TG 59:3

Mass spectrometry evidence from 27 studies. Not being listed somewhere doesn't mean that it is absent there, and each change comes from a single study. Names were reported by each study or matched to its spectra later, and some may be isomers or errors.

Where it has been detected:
blood plasma (Homo sapiens) — 5 studies
liver (Mus musculus) — 3 studies
blood serum (Homo sapiens) — 2 studies
sciatic nerve (Mus musculus) — 2 studies
blood plasma (Rattus norvegicus) — 2 studies
bulb (Allium sativum) — 1 study
K562 cells (Homo sapiens) — 1 study
liver (Homo sapiens) — 1 study
stool (Homo sapiens) — 1 study
Hep3B cells (Homo sapiens) — 1 study
blood plasma (Mus musculus) — 1 study
epididymal adipose tissue (Mus musculus) — 1 study
skeletal muscle (Mus musculus) — 1 study
kidney (Mus musculus) — 1 study
lung airways (Mus musculus) — 1 study
blood serum (Mus musculus) — 1 study
blood serum (Mus musculus with Toxoplasma gondii) — 1 study
heart (Mus musculus) — 1 study
inguinal adipose tissue (Mus musculus) — 1 study
perigonadal adipose tissue (Mus musculus) — 1 study
MC38 tumor (Mus musculus) — 1 study
visceral adipose tissue (Mus musculus) — 1 study
supraspinatus muscle (Rattus norvegicus) — 1 study
fruit (Solanum lycopersicum) — 1 study

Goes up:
1 month vs baseline on the Ornish diet — plasma of obese postmenopausal breast cancer survivors on the Ornish diet weight-loss program — 1.9-fold (n=10)
2 h after GLA-rich meal vs fasting baseline — blood plasma of healthy adults in a meal-challenge crossover study — 3.2-fold (n=22)
2 h after control fat meal vs fasting baseline — blood plasma of healthy adults in a meal-challenge crossover study — 3.6-fold (n=20)
2 h vs 0 h after a control-fat meal — blood plasma of healthy adult volunteers — 3.5-fold (n=20)
4 h vs 0 h after a control-fat meal — blood plasma of healthy adult volunteers — 2.9-fold (n=20)
2 h vs 0 h after a gamma-linolenic acid (borage oil) meal — blood plasma of healthy adult volunteers — 4.1-fold (n=22)
4 h vs 0 h after a gamma-linolenic acid (borage oil) meal — blood plasma of healthy adult volunteers — 2.8-fold (n=22)
2 h after GLA-rich borage oil meal vs before the meal — blood plasma of healthy adults — 3.3-fold (n=22)
2 h vs 0 h after control fat meal — blood plasma of healthy adults — 5.2-fold (n=20)
4 h vs 0 h after control fat meal — blood plasma of healthy adults — 4.3-fold (n=20)
2 h vs 0 h after gamma-linolenic acid fat meal — blood plasma of healthy adults — 4.4-fold (n=22)
4 h vs 0 h after gamma-linolenic acid fat meal — blood plasma of healthy adults — 3-fold (n=22)
4 h after GLA fat meal vs baseline — blood plasma of healthy adult volunteers — 5.3-fold (n=22)
2 h after control fat meal vs baseline — blood plasma of healthy adult volunteers — 12-fold (n=20)
4 h after control fat meal vs baseline — blood plasma of healthy adult volunteers — 9.7-fold (n=20)
2 h vs 0 h after control fat meal — blood plasma of healthy adult humans — 14-fold (n=20)
4 h vs 0 h after control fat meal — blood plasma of healthy adult humans — 9.6-fold (n=20)
2 h vs 0 h after gamma-linolenic acid fat meal — blood plasma of healthy adult humans — 6.1-fold (n=22)
4 h after control fat meal vs before the meal — blood plasma of healthy adults — 5-fold (n=20)
2 h after GLA-rich borage oil meal vs before the meal — blood plasma of healthy adults — 6.3-fold (n=22)
4 h after GLA-rich borage oil meal vs before the meal — blood plasma of healthy adults — 4.4-fold (n=22)
after meal vs before meal, control low-fat diet — blood plasma of rats fed a low-fat control diet — 2.2-fold (n=10)
oleic acid (24 h) vs basal medium, in wild-type PNPLA3 cells — human Hep3B cells expressing wild-type PNPLA3 — 1.8-fold (n=12)
1000 nM methotrexate (24 h) vs vehicle — human K562 cells — 3.1-fold (n=10)

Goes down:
high-fat diet vs low-fat control diet, after meal — blood plasma of rats fed a high-fat diet vs blood plasma of rats fed a low-fat control diet — 1.7-fold (n=10)
house dust mite sensitization vs saline, filtered air — microdissected lung airways of adult male BALB/c mice — 1.7-fold (n=8)